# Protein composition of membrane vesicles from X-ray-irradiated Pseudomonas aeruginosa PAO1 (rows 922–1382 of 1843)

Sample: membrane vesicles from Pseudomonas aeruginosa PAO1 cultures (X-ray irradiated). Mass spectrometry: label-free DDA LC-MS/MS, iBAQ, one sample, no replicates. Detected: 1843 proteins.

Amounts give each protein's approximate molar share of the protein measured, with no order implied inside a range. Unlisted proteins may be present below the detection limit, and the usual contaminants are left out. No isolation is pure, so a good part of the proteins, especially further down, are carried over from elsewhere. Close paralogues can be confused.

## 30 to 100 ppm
- Aconitate hydratase A (acnA) [Q9I3F5]
- Positive alginate biosynthesis regulatory protein (algR) [P26275]
- AlgW protein (algW) [Q9HVX1]
- N-acetylmuramate/N-acetylglucosamine kinase (amgK) [Q9I5U1]
- Aliphatic amidase expression-regulating protein (amiC) [P27017]
- Transcription factor AmrZ (amrZ) [G3XCY4]
- Glutaminase-asparaginase (ansB) [Q9I407]
- Amino-acid acetyltransferase (argA) [P22567]
- Acetylglutamate kinase (argB) [Q9HTN2]
- Shikimate kinase (aroK) [P34003]
- Aspartate-semialdehyde dehydrogenase (asd) [Q51344]
- Arginine N-succinyltransferase subunit alpha (astA) [P80357]
- N-succinylarginine dihydrolase (astB) [O50175]
- N-succinylglutamate 5-semialdehyde dehydrogenase (astD) [O50174]
- Beta-alanine--pyruvate aminotransferase (bauA) [Q9I700]
- HTH-type transcriptional regulator BetI (betI) [Q9HTJ0]
- ATP-dependent dethiobiotin synthetase BioD (bioD) [Q9I614]
- Bifunctional ligase/repressor BirA (birA) [Q9HWC0]
- 2-oxoisovalerate dehydrogenase subunit alpha (bkdA1) [Q9I1M2]
- Lipoamide acyltransferase component of branched-chain alpha-keto acid dehydrogenase complex (bkdB) [Q9I1M0]
- Outer membrane lipoprotein Blc (blc) [Q9HU76]
- Probable coniferyl aldehyde dehydrogenase (calB) [Q9I6C8]
- Chitin-binding protein CbpD (cbpD) [Q9I589]
- Two-component response regulator CbrB (cbrB) [Q9HV73]
- Cytochrome c551 peroxidase (ccpA) [P14532]
- Protein-glutamate methylesterase/protein-glutamine glutaminase 1 (cheB1) [O87125]
- AAA+ ATPase ClpV1 (clpV1) [Q9I742]
- Conserved cytoplasmic membrane protein, CmpX protein (cmpX) [G3XCV6]
- Coenzyme A biosynthesis bifunctional protein CoaBC (coaC) [Q9HTN4]
- Zinc chaperone CobW (cobW) [Q9HZQ2]
- Sulfate adenylyltransferase subunit 2 (cysD) [O50273]
- Siroheme synthase (cysG) [Q9I0M7]
- Cysteine synthase (cysK) [Q9I0D3]
- Cysteine synthase B (cysM) [Q9I526]
- Cysteine--tRNA ligase (cysS) [Q9I2U7]
- Alanine racemase, catabolic (dadX) [Q9HTQ2]
- NAD(P)H-dependent anabolic L-arginine dehydrogenase DauB (dauB) [Q9HXE4]
- DesT (desT) [Q9HUS3]
- Replicative DNA helicase (dnaB) [Q9HUN3]
- Thiol:disulfide interchange protein DsbD 1 (dsbD1) [Q9HUW5]
- 2-dehydro-3-deoxy-phosphogluconate aldolase (eda) [O68283]
- Response regulator ErdR (erdR) [Q9HY22]
- Transcriptional antiactivator ExsD (exsD) [Q9I321]
- Formate dehydrogenase-O, major subunit (fdnG) [Q14T72]
- Formate dehydrogenase iron-sulfur subunit (fdnH) [Q9HUZ8]
- Fe(III) dicitrate transport protein FecA (fecA) [Q9HXB2]
- Cyclic-di-GMP receptor FimW (fimW) [Q9HUK7]
- Response regulator protein FleR (fleR) [Q9I4N3]
- Flagellar basal-body rod protein FlgG (flgG) [Q9I4P7]
- Flagellar hook-associated protein 1 FlgK (flgK) [Q9I4P3]
- Negative regulator of flagellin synthesis (flgM) [Q9HYP5]
- Ferripyoverdine receptor (fpvA) [P48632]
- Phosphofructokinase (fruK) [Q9HY56]
- Signal recognition particle receptor FtsY (ftsY) [Q9I6C1]
- Fumarate hydratase class II 1 (fumC1) [Q9I587]
- Response regulator GacA (gacA) [Q51373]
- GbuR (gbuR) [Q9I3S2]
- Glycine cleavage system protein T2 (gcvT2) [Q9I140]
- Glucokinase (glk) [Q9HZ46]
- Glutamine--fructose-6-phosphate aminotransferase [isomerizing] (glmS) [Q9HT25]
- Glutamine--tRNA ligase (glnS) [Q9I2U8]
- Glycerol kinase 1 (glpK1) [Q9HY41]
- Glycerol-3-phosphate regulon repressor (glpR) [Q51391]
- Transcriptional regulatory protein GltR (gltR) [G3XCY6]
- Serine hydroxymethyltransferase 2 (glyA2) [Q9I138]
- Glycine--tRNA ligase alpha subunit (glyQ) [Q9I7B7]
- GDP-mannose 4,6-dehydratase (gmd) [Q51366]
- Glutathione reductase (gor) [P23189]
- DNA gyrase subunit A (gyrA) [P48372]
- Protein/nucleic acid deglycase HchA (hchA) [Q9I4K0]
- Hydrogen cyanide synthase subunit HcnC (hcnC) [G3XD12]
- Oxygen-dependent coproporphyrinogen-III oxidase (hemF) [P43898]
- Imidazole glycerol phosphate synthase subunit HisH 1 (hisH1) [Q9HU42]
- Ferric iron-binding periplasmic protein HitA (hitA) [Q9HVA8]
- Homogentisate 1,2-dioxygenase (hmgA) [Q9X4G0]
- Chaperone protein HscA homolog (hscA) [Q51382]
- Protease HtpX (htpX) [Q9I013]
- Dihydroxy-acid dehydratase (ilvD) [Q9I6E0]
- Octaprenyl-diphosphate synthase (ispB) [Q9HVL5]
- 2-C-methyl-D-erythritol 2,4-cyclodiphosphate synthase (ispF) [P57708]
- Inhibitor of vertebrate lysozyme (ivy) [Q9HXB1]
- Arabinose 5-phosphate isomerase KdsD (kdsD) [Q9HVW0]
- Tryptophan 2,3-dioxygenase (kynA) [Q9I0Q7]
- Acyl-homoserine-lactone synthase (lasI) [P33883]
- Putative isovaleryl-CoA dehydrogenase (liuA) [Q9I296]
- Methylcrotonyl-CoA carboxylase, alpha-subunit (Biotin-containing) (liuD) [Q9I299]
- L-lactate permease (lldP) [Q9HV38]
- Apolipoprotein N-acyltransferase (lnt) [Q9ZI86]
- Lipopolysaccharide export system protein LptC (lptC) [Q9HVV8]
- Lipopolysaccharide biosynthetic protein LpxO2 (lpxO2) [Q9I522]
- Lysine-specific permease (lysP) [Q9HVG3]
- Transcriptional regulator MetR (metR) [Q9HY39]
- Homoserine O-succinyltransferase (metXS) [P57714]
- Homocysteine synthase (metY) [Q9HUE4]
- tRNA dimethylallyltransferase (miaA) [Q9HUL9]
- Probable septum site-determining protein MinC (minC) [Q9HYZ7]
- 3-hydroxyisobutyrate dehydrogenase (mmsB) [P28811]
- Molybdenum cofactor biosynthesis protein B (moaB1) [Q9HX98]
- Molybdopterin biosynthesis MoeB protein (moeB) [Q9HVC9]
- Penicillin-binding protein 1A (mrcA) [Q07806]
- Penicillin-binding protein 1B (mrcB) [G3XD31]
- ATP-dependent lipid A-core flippase (msbA) [Q9HUG8]
- Fructokinase (mtlZ) [Q9I1D4]
- Secretion protein MttC (mttC) [Q9HZY0]
- UDP-N-acetylmuramoyl-tripeptide--D-alanyl-D-alanine ligase (murF) [Q9HVZ7]
- DNA mismatch repair protein MutL (mutL) [Q9HUL8]
- NAD kinase (nadK) [Q9HZC0]
- HTH-type transcriptional regulator NfxB (nfxB) [P32265]
- Na(+)-translocating NADH-quinone reductase subunit C (nqrC) [Q9HZK8]
- Endonuclease III (nth) [Q9HYB4]
- Nonspecific ribonucleoside hydrolase (nuh) [Q9I6Y9]
- NADH-quinone oxidoreductase subunit H (nuoH) [Q9I0J5]
- Oligoribonuclease (orn) [P57665]
- Lipoprotein (PA0047) [Q9I785]
- Carbonic anhydrase (PA0102) [Q9I730]
- ATP-binding protein (PA0171) [Q9I6W1]
- Probable transcriptional regulator (PA0225) [Q9I6R3]
- Serine aminopeptidase S33 domain-containing protein (PA0308) [Q9I6I3]
- Ribosomal RNA small subunit methyltransferase D (PA0370) [Q9I6C4]
- Heme chaperone HemW (PA0386) [Q9I6A9]
- dITP/XTP pyrophosphatase (PA0387) [Q9I6A8]
- Probable transcriptional regulator (PA0436) [Q9I681]
- Probable transcriptional regulator (PA0448) [Q9I670]
- Carboxyltransferase domain-containing protein (PA0495) [Q9I623]
- Uncharacterized protein PA0525 (PA0525) [Q51484]
- NAD(P)/FAD-dependent oxidoreductase (PA0559) [Q9I5X7]
- UPF0229 protein PA0587 (PA0587) [Q9I5V0]
- Uncharacterized protein (PA0613) [G3XD86]
- Phage tail assembly chaperone-like domain-containing protein (PA0621) [G3XD08]
- Probable bacteriophage protein (PA0640) [Q9I5S6]
- Uncharacterized protein (PA0660) [Q9I5R1]
- Metallo-beta-lactamase domain-containing protein (PA0832) [Q9I5A8]
- Probable transcriptional regulator (PA0876) [Q9I569]
- Uncharacterized protein (PA0926) [Q9I531]
- NAD(P)H dehydrogenase (quinone) (PA0949) [Q9I509]
- Probable thioredoxin (PA0953) [Q9I505]
- Probable glycosyl transferase (PA1014) [Q9I4V9]
- Probable short-chain dehydrogenase (PA1023) [Q9I4V1]
- Dual-specificity RNA pseudouridine synthase RluF (PA1110) [Q9I4M5]
- Probable oxidoreductase (PA1127) [Q9I4K8]
- SCP domain-containing protein (PA1139) [Q9I4J6]
- Cupin type-2 domain-containing protein (PA1140) [Q9I4J5]
- Uncharacterized protein (PA1160) [Q9I4H7]
- Probable transglycolase (PA1171) [Q9I4G6]
- FAD-containing monooxygenase EthA (PA1208) [Q9I4D0]
- Strictosidine synthase conserved region domain-containing protein (PA1293) [Q9I451]
- Amino acid ABC transporter membrane protein (PA1341) [Q9I403]
- L-glutamate/L-aspartate-binding protein (PA1342) [Q9I402]
- S-adenosylmethionine-dependent methyltransferase domain-containing protein (PA1407) [Q9I3T7]
- Probable two-component sensor (PA1458) [G3XCT6]
- Uncharacterized protein (PA1530) [Q9I3I3]
- Probable ferredoxin (PA1551) [Q9I3G6]
- KANL3/Tex30 alpha/beta hydrolase-like domain-containing protein (PA1558) [Q9I3F9]
- Uncharacterized protein PA1579 (PA1579) [Q9I3D8]
- Putative esterase PA1618 (PA1618) [Q9I3A4]
- Probable transcriptional regulator (PA1630) [Q9I392]
- Flavin reductase like domain-containing protein (PA1644) [Q9I381]
- Type VI secretion system contractile sheath large subunit (PA1658) [Q9I367]
- Bacteriohemerythrin (PA1673) [Q9I352]
- Isochorismatase-like domain-containing protein (PA1677) [Q9I348]
- Sulfatase N-terminal domain-containing protein (PA1689) [Q9I338]
- Probable amidotransferase (PA1742) [Q9I2Z5]
- Probable enoyl-CoA hydratase/isomerase (PA1748) [Q9I2Y9]
- Phospho-2-dehydro-3-deoxyheptonate aldolase (PA1750) [Q9I2Y7]
- Probable short-chain dehydrogenase (PA1828) [Q9I2R7]
- Aminoglycoside phosphotransferase domain-containing protein (PA1829) [Q9I2R6]
- Probable oxidoreductase (PA1833) [Q9I2R2]
- DUF808 domain-containing protein (PA1857) [Q9I2N8]
- YcaO domain-containing protein (PA1926) [Q9I2H8]
- Probable transcriptional regulator (PA2056) [Q9I259]
- Uncharacterized protein (PA2201) [Q9I1R6]
- Gluconate dehydrogenase (PA2265) [Q9I1K8]
- Alkyl hydroperoxide reductase AhpD (PA2331) [Q9I1E7]
- Probable Resistance-Nodulation-Cell Division (RND) efflux membrane fusion protein (PA2528) [Q9I0V5]
- Probable acyl-CoA thiolase (PA2553) [Q9I0T1]
- DUF4946 domain-containing protein (PA2559) [Q9I0S5]
- Lipoprotein (PA2581) [Q9I0Q5]
- Probable serine/threonine dehydratase, degradative (PA2683) [Q9I0F5]
- FAD/NAD(P)-binding domain-containing protein (PA2691) [Q9I0F1]
- Probable chaperone (PA2725) [Q9I0B7]
- Helicase ATP-binding domain-containing protein (PA2732) [Q9I0B0]
- Transmembrane protein (PA2761) [Q9I082]
- Dyp-type peroxidase C-terminal domain-containing protein (PA2765) [Q9I078]
- Chromosome partitioning protein ParA (PA2805) [Q9I038]
- Probable glutathione S-transferase (PA2813) [Q9I030]
- Uncharacterized protein (PA2820) [Q9I023]
- Uncharacterized protein (PA2823) [Q9I020]
- Glutathione peroxidase (PA2826) [Q9I017]
- Phospho-2-dehydro-3-deoxyheptonate aldolase (PA2843) [Q9I000]
- DoxX family protein (PA2864) [Q9HZY2]
- Probable transcriptional regulator (PA2877) [Q9HZX0]
- Biopolymer transporter ExbD (PA2982) [Q9HZM2]
- Probable soluble lytic transglycosylase (PA3020) [Q9HZI6]
- MOSC domain-containing protein (PA3022) [Q9HZI4]
- Probable transcriptional regulator (PA3135) [Q9HZ90]
- Probable short-chain dehydrogenase (PA3173) [Q9HZ61]
- Probable ATP-binding component of ABC transporter (PA3187) [Q9HZ51]
- YrdC-like domain-containing protein (PA3199) [Q9HZ41]
- Putative NAD(P)H nitroreductase (PA3208) [Q9HZ32]
- ABC-type transport auxiliary lipoprotein component domain-containing protein (PA3214) [Q9HZ26]
- N-acetyltransferase domain-containing protein (PA3270) [Q9HYX1]
- Solute-binding protein family 3/N-terminal domain-containing protein (PA3313) [Q9HYT1]
- Flagella basal body P-ring formation protein FlgA (PA3350) [Q9HYP6]
- Iron-sulfur cluster carrier protein (PA3481) [Q9HYC8]
- Probable ATP-binding component of ABC transporter (PA3538) [Q9HY73]
- UDP-glucose 6-dehydrogenase (PA3559) [Q9HY58]
- Glutamate synthase domain-containing protein (PA3602) [Q9HY24]
- Selenium metabolism membrane protein YedE/FdhT (PA3631) [Q9HXZ9]
- tRNA threonylcarbamoyladenosine biosynthesis protein TsaB (PA3685) [Q9HXV5]
- WG repeat-containing protein (PA3716) [Q9HXS5]
- Probable metallo-oxidoreductase (PA3768) [Q9HXM7]
- Lipopolysaccharide export system permease protein LptF (PA3828) [Q9HXH4]
- Pyocin protein (PA3866) [Q9HXE0]
- Ubiquinone biosynthesis protein UbiV (PA3912) [Q9HXA1]
- Probable acyl-CoA thiolase (PA3925) [G3XD40]
- Probable acyl-CoA dehydrogenase (PA3972) [Q9HX44]
- Probable transcriptional regulator (PA3995) [Q9HX26]
- Probable aldehyde dehydrogenase (PA4022) [Q9HX05]
- Probable sulfite or nitrite reductase (PA4130) [Q9HWQ1]
- Probable iron-sulfur protein (PA4131) [Q9HWQ0]
- SH3b domain-containing protein (PA4154) [Q9HWM7]
- Probable transcriptional regulator (PA4157) [Q9HWM4]
- Phosphate transporter (PA4292) [Q9HWA8]
- LemA family protein (PA4369) [Q9HW33]
- Imelysin-like domain-containing protein (PA4372) [Q9HW30]
- Peptide chain release factor RF-3 (PA4390) [Q9HW14]
- Cytochrome b (PA4430) [Q9HVY5]
- Probable permease of ABC transporter (PA4455) [Q9HVW2]
- Probable ATP-binding component of ABC transporter (PA4456) [Q9HVW1]
- Alpha-2-macroglobulin homolog (PA4489) [Q9HVT2]
- DUF2138 domain-containing protein (PA4491) [Q9HVT0]
- CstA N-terminal domain-containing protein (PA4606) [Q9HVI3]
- DUF465 domain-containing protein (PA4611) [Q9HVH9]
- Probable oxidoreductase (PA4615) [Q9HVH6]
- Probable c-type cytochrome (PA4619) [Q9HVH2]
- 2Fe-2S ferredoxin-type domain-containing protein (PA4620) [Q9HVH1]
- Probable oxidoreductase (PA4621) [Q9HVH0]
- Phospholipid/glycerol acyltransferase domain-containing protein (PA4636) [Q9HVF5]
- TIGR01777 family protein (PA4656) [Q9HVD6]
- TPR repeat-containing protein PA4667 (PA4667) [P42810]
- Mce/MlaD domain-containing protein (PA4689) [Q9HVA6]
- Neutral zinc metallopeptidase (PA4717) [Q9HV81]
- SecDF P1 head subdomain domain-containing protein (PA4718) [Q9HV80]
- ER-bound oxygenase mpaB/mpaB'/Rubber oxygenase catalytic domain-containing protein (PA4734) [Q9HV65]
- DUF748 domain-containing protein (PA4735) [Q9HV64]
- non-specific serine/threonine protein kinase (PA4780) [Q9HV28]
- Probable short-chain dehydrogenase (PA4786) [Q9HV22]
- Probable transcriptional regulator (PA4831) [Q9HUX9]
- Oxaloacetate decarboxylase (PA4872) [Q9HUU1]
- Probable heat-shock protein (PA4873) [Q9HUU0]
- Probable transcriptional regulator (PA4906) [Q9HUQ7]
- Probable short-chain dehydrogenase (PA4907) [Q9HUQ6]
- Histidine kinase (PA4961) [Q9HUK4]
- Esterase (PA4968) [Q9HUJ7]
- GNAT family N-acetyltransferase (PA5003) [Q9HUG2]
- Lipopolysaccharide kinase (PA5007) [Q9HUF8]
- Probable FAD-dependent monooxygenase (PA5221) [Q9HTW9]
- HemY N-terminal domain-containing protein (PA5257) [Q9HTT8]
- Probable transcriptional regulator (PA5283) [Q9HTS1]
- Ubiquinone biosynthesis accessory factor UbiK (PA5289) [Q9HTR5]
- Probable choline transporter (PA5291) [Q9HTR3]
- RidA family protein (PA5303) [Q9HTQ1]
- DUF4124 domain-containing protein (PA5330) [Q9HTM5]
- Probable transcriptional regulator (PA5428) [Q9HTD8]
- Probable transcarboxylase subunit (PA5435) [Q9HTD1]
- Biotin carboxylase (PA5436) [Q9HTD0]
- Probable coenzyme A transferase (PA5445) [Q9HTC2]
- Amino acid abc transporter substrate-binding paat family protein (PA5472) [Q9HT98]
- Probable TonB-dependent receptor (PA5505) [Q9HT68]
- HTH rpiR-type domain-containing protein (PA5506) [Q9HT67]
- Probable glutamine synthetase (PA5508) [Q9HT65]
- Aminopeptidase P (pepP) [Q9HTW6]
- Pterin-4-alpha-carbinolamine dehydratase (phhB) [P43335]
- Aromatic-amino-acid aminotransferase (phhC) [P43336]
- Two-component response regulator PhoP (phoP) [Q9I4F9]
- Type IV pilus inner membrane component PilN (pilN) [G3XD30]
- Response regulator protein PilR (pilR) [Q00934]
- Type IV pilus ATPase PilU (pilU) [G3XCX3]
- Type 4 fimbrial biogenesis protein PilX (pilX) [Q9HVM9]
- Type 4 fimbrial biogenesis protein PilY2 (pilY2) [G3XD55]
- Probable TonB-dependent siderophore receptor PiuA (piuA) [G3XCY8]
- Phosphate acyltransferase (plsX) [Q9HZN5]
- Spermidine/putrescine import ATP-binding protein PotA 2 (potA2) [Q9HY19]
- Putrescine/cadaverine-binding protein (potD) [Q9HY16]
- Periplasmic tail-specific protease (prc) [Q9HYY3]
- Peptide chain release factor 3 (prfC) [Q9HXB0]
- Oligopeptidase A (prlC) [Q9I765]
- Ribosomal protein L11 methyltransferase (prmA) [Q9HUW3]
- 2-methylisocitrate lyase (prpB) [Q9I5E2]
- Phosphatidylserine decarboxylase proenzyme (psd) [Q9HUK8]
- PslE (pslE) [Q9I1N4]
- Phosphate import ATP-binding protein PstB (pstB) [Q51546]
- Phosphate-binding protein PstS (pstS) [G3XDA8]
- Phosphate acetyltransferase (pta) [Q9I5A5]
- HTH-type transcriptional regulator PtxS (ptxS) [G3XD97]
- Phosphoribosylamine--glycine ligase (purD) [Q9HUV8]
- Phosphoribosylglycinamide formyltransferase (purN) [Q9I514]
- Formyltetrahydrofolate deformylase (purU1) [Q9HW87]
- 5-oxoprolinase subunit A 2 (pxpA2) [Q9I203]
- Dihydroorotase (pyrC) [P72170]
- Bifunctional protein PyrR (pyrR) [Q9X6W6]
- Quinone oxidoreductase (qor) [P43903]
- 7-cyano-7-deazaguanine synthase (queC) [Q9I4Z2]
- RecBCD enzyme subunit RecB (recB) [Q9HWB6]
- HTH-type quorum-sensing regulator RhlR (rhlR) [P54292]
- 3,4-dihydroxy-2-butanone 4-phosphate synthase (ribB) [Q9HWX4]
- dTDP-4-dehydrorhamnose 3,5-epimerase (rmlC) [Q9HU21]
- Ribonuclease D (rnd) [Q9I450]
- Ribonuclease HI (rnhA) [Q9I2S9]
- Two-component response regulator RocA1 (rocA1) [Q9HX68]
- tRNA 2-selenouridine synthase (selU) [Q9I382]
- Biosynthetic arginine decarboxylase (speA) [Q9HUX1]
- Ornithine decarboxylase (speC) [Q9HVQ3]
- Putrescine--pyruvate aminotransferase (spuC) [Q9I6J2]
- Serine/threonine transporter SstT (sstT) [Q9I273]
- Type VI secretion system accessory component TagJ (tagJ) [Q9I746]
- Sec-independent protein translocase protein TatA (tatA) [Q9HUB5]
- Thymidylate synthase (thyA) [Q9I6F1]
- Tol-Pal system protein TolA (tolA) [P50600]
- Protein TonB (tonB) [Q51368]
- Potassium uptake protein TrkA (trkA) [Q9I7B0]
- tRNA N6-adenosine threonylcarbamoyltransferase (tsaD) [Q9I5V7]
- Toxin protein Tse4 (tse4) [Q9I069]
- Type VI secretion system baseplate component TssK1 (tssK1) [Q9I753]
- 3-octaprenyl-4-hydroxybenzoate carboxy-lyase (ubiD) [Q9HTV3]
- UbiH protein (ubiH) [Q9HTW7]
- Flavin prenyltransferase UbiX (ubiX) [Q9HX08]
- UvrABC system protein C (uvrC) [Q9I0Q1]
- DNA helicase (uvrD) [G3XD04]
- Lipopolysaccharide heptosyltransferase 1 (waaC) [Q9HUF5]
- Alpha-1,3-rhamnosyltransferase WapR (wapR) [Q9HUG5]
- Probable glycosyltransferase WbpH (wbpH) [G3XD85]
- Probable NAD-dependent epimerase/dehydratase WbpK (wbpK) [Q9HZ81]
- Ribosome-binding ATPase YchF (ychF) [Q9HVC2]

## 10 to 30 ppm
- DNA-3-methyladenine glycosidase II (alkA) [Q9I339]
- Aliphatic amidase (amiE) [P11436]
- Arginine biosynthesis bifunctional protein ArgJ (argJ) [Q9HW04]
- HTH-type transcriptional regulator ArgR (argR) [G3XCU2]
- Undecaprenyl-phosphate 4-deoxy-4-formamido-L-arabinose transferase (arnC) [Q9HY64]
- Acetyl-CoA acetyltransferase (atoB) [Q9I2A8]
- Malonyl-[acyl-carrier protein] O-methyltransferase (bioC) [Q9I615]
- High-affinity branched-chain amino acid transport ATP-binding protein BraF (braF) [P21629]
- Cytochrome c-type biogenesis protein CcmE (ccmE) [Q9I3N3]
- Methyl-accepting chemotaxis protein CtpM (ctpM) [Q9I0I6]
- Cytochrome bo(3) ubiquinol oxidase subunit 1 (cyoB) [Q9I426]
- Transcriptional regulator DauR (dauR) [Q9HXE2]
- C4-dicarboxylate-binding periplasmic protein DctP (dctP) [Q9HU18]
- Deoxyguanosinetriphosphate triphosphohydrolase-like protein (dgt2) [Q9HZG5]
- DNA primase (dnaG) [Q9I5W0]
- Transcriptional regulator Dnr (dnr) [G3XCW6]
- Probable D-serine dehydratase (dsdA) [Q9HYN9]
- tRNA-dihydrouridine(16) synthase (dusC) [Q9HZ95]
- D-erythrose-4-phosphate dehydrogenase (epd) [Q9I5Y5]
- Flagellar P-ring protein (flgI) [Q9I4P5]
- Flagellar hook-associated protein type 3 FlgL (flgL) [Q9I4P2]
- Flagellar motor switch protein FliG (fliG) [Q51464]
- Guanidinobutyrase (gbuA) [Q9I3S3]
- Glutamate dehydrogenase (gdhA) [Q9HVJ7]
- Glycerol-3-phosphate transporter (glpT) [Q9HTV5]
- Glutaminase (glsA) [Q9I387]
- Glutamate synthase small chain (gltD) [G3XD09]
- Phosphoheptose isomerase (gmhA) [Q9HVZ0]
- 2,3-bisphosphoglycerate-independent phosphoglycerate mutase (gpmI) [Q9HU53]
- Glutathione synthetase (gshB) [Q9I697]
- Uroporphyrinogen decarboxylase (hemE) [P95458]
- HTH-type transcriptional regulator HexR (hexR) [O68281]
- 3-isopropylmalate dehydrogenase (leuB) [Q51375]
- LexA repressor (lexA) [P37452]
- Octanoyltransferase (lipB) [Q9X6V9]
- Magnesium transporter MgtE (mgtE) [Q9I544]
- MifR (mifR) [Q9HT62]
- Alpha-1,6-rhamnosyltransferase MigA (migA) [Q9I5M1]
- tRNA uridine 5-carboxymethylaminomethyl modification enzyme MnmG (mnmG) [Q9HT09]
- Protein-methionine-sulfoxide reductase catalytic subunit MsrP (msrP) [Q9HVA4]
- Acireductone dioxygenase (mtnD) [Q9I341]
- Transcriptional regulator np20 (np20) [Q9HT74]
- SiaC family regulatory phosphoprotein domain-containing protein (PA0170) [Q9I6W2]
- L-cysteine transporter of ABC system FliY (PA0314) [Q9I6H7]
- Pyridoxal phosphate homeostasis protein (PA0394) [P24562]
- Ribosomal RNA small subunit methyltransferase E (PA0419) [Q9I694]
- Probable molybdenum transport regulator (PA0487) [Q9I631]
- Holin (PA0614) [Q9I5T0]
- DUF1456 family protein (PA0915) [Q9I542]
- Dehydrogenase (PA0943) [Q9I515]
- CdaR family transcriptional regulator (PA1050) [Q9I4S4]
- Probable short-chain dehydrogenase (PA1066) [Q9I4Q8]
- Tetratricopeptide repeat protein (PA1069) [Q9I4Q5]
- phosphoserine phosphatase (PA1089) [Q9I4P0]
- Probable transcriptional regulator (PA1142) [Q9I4J3]
- Probable transcriptional regulator (PA1196) [Q9I4E2]
- Probable transcriptional regulator (PA1283) [Q9I461]
- UPF0260 protein PA1299 (PA1299) [Q9I445]
- Probable two-component response regulator (PA1397) [Q9I3U7]
- HTH hxlR-type domain-containing protein (PA1607) [Q9I3B4]
- ATP-grasp domain-containing protein (PA1766) [Q9I2X3]
- Probable permease of ABC transporter (PA1809) [Q9I2T5]
- Probable enoyl-CoA hydratase/isomerase (PA1821) [Q9I2S4]
- Probable protease (PA1832) [Q9I2R3]
- Probable carbamoyl transferase (PA2069) [Q9I246]
- Probable dehydrogenase (PA2199) [Q9I1R8]
- Probable binding protein component of ABC transporter (PA2204) [Q9I1R3]
- Lipoprotein (PA2205) [Q9I1R2]
- Acyl-CoA dehydrogenase/oxidase N-terminal domain-containing protein (PA2330) [Q9I1E8]
- Filamentous haemagglutinin FhaB/tRNA nuclease CdiA-like TPS domain-containing protein (PA2462) [Q9I120]
- Probable transcriptional regulator (PA2469) [Q9I113]
- Probable acyltransferase (PA2537) [Q9I0U7]
- Uncharacterized protein (PA2633) [Q9I0K5]
- VWA domain-containing protein (PA2705) [Q9I0D7]
- AAA+ ATPase domain-containing protein (PA2707) [Q9I0D5]
- Uncharacterized protein (PA2731) [Q9I0B1]
- AAA family ATPase (PA2875) [Q9HZX1]
- Probable transcriptional regulator (PA2897) [Q9HZV0]
- Probable transcriptional regulator (PA3094) [Q9HZB4]
- Probable transcriptional regulator (PA3122) [Q9HZA2]
- UPF0276 protein PA3283 (PA3283) [Q9HYW0]
- Probable serine protease (PA3535) [Q9HY75]
- Probable transcriptional regulator (PA3689) [Q9HXV1]
- Flavohemoglobin expression-modulating QEGLA motif protein (PA3697) [Q9HXU3]
- Probable transcriptional regulator (PA3699) [Q9HXU1]
- Probable FMN oxidoreductase (PA3723) [Q9HXR8]
- GST N-terminal domain-containing protein (PA3852) [Q9HXF4]
- Phosphatidic acid phosphatase type 2/haloperoxidase domain-containing protein (PA4011) [Q9HX16]
- HTH gntR-type domain-containing protein (PA4132) [Q9HWP9]
- Fumarate hydratase class I (PA4333) [Q9HW68]
- Probable glutathione S-transferase (PA4401) [Q9HW05]
- Zinc finger/thioredoxin putative domain-containing protein (PA4851) [Q9HUW2]
- nicotinamidase (PA4918) [Q9HUP5]
- UPF0313 protein PA4928 (PA4928) [Q9HUN6]
- Probable phosphoserine phosphatase (PA4960) [Q9HUK5]
- Poly(3-hydroxyalkanoate) granule-associated protein PhaI (PA5061) [Q9HUC2]
- Probable permease of ABC transporter (PA5075) [Q9HUA8]
- Methyltransferase domain-containing protein (PA5156) [Q9HU28]
- Outer membrane assembly lipoprotein YfiO (PA5441) [Q9HTC5]
- Probable glutamine synthetase (PA5522) [Q9HT51]
- Probable transcriptional regulator (PA5525) [Q9HT48]
- Pantothenate synthetase (panC) [Q9HV69]
- Enterobactin synthase component D (pcpS) [Q9I4H2]
- Aminopeptidase N (pepN) [Q9HZC5]
- Phenazine biosynthesis protein PhzB1 (phzB1/phzB2) [O69753]
- Type IV pilus inner membrane component PilP (pilP) [G3XCX7]
- Type 4 fimbrial biogenesis protein PilV (pilV) [G3XD84]
- DNA polymerase I (polA) [Q9HT80]
- Spermidine/putrescine import ATP-binding protein PotA (potA) [Q9I5T5]
- PppA (pppA) [Q9I757]
- Citrate synthase (prpC) [Q9I5E3]
- Phosphoenolpyruvate-protein phosphotransferase PtsP (ptsP) [G3XD36]
- Sodium/proline symporter (putP) [Q9I5F5]
- NADPH-dependent 7-cyano-7-deazaguanine reductase (queF) [Q9I037]
- Regulatory protein RecX (recX) [P37860]
- Probable alpha-L-glutamate ligase (rimK) [Q9HTZ2]
- RNA polymerase sigma factor RpoS (rpoS) [P45684]
- SenC (senC) [Q9I718]
- Redox-sensitive transcriptional activator SoxR (soxR) [Q51506]
- Polyamine aminopropyltransferase 2 (speE2) [Q9HV34]
- Stringent starvation protein B (sspB) [Q9HVY8]
- tRNA (cytidine/uridine-2-O-)-methyltransferase TrmJ (trmJ) [Q9HXI5]
- Tryptophan synthase beta chain (trpB) [P07345]
- Tyrosine--tRNA ligase 1 (tyrS1) [Q9HWP3]
- Type VI secretion system spike protein VgrG1a (vgrG1a) [Q9I741]
- Lipopolysaccharide core heptose(I) kinase WaaP (waaP) [Q9HUF7]
- Probable two-component response regulator (wspR) [Q9HXT9]